## NUCB1 (EF-hand domain-containing protein), Macaca fascicularis

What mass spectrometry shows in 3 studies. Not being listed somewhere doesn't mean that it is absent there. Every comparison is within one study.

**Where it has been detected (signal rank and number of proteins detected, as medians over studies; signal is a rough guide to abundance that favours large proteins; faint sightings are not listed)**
* liver  #2200 of 4300 (1 study)
* cerebral cortex  #3500 of 5300 (1 study)

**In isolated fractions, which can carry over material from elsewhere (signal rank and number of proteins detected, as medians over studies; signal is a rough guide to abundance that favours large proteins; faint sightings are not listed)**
* cerebral cortex, synaptosomes  #520 of 7900 (1 study)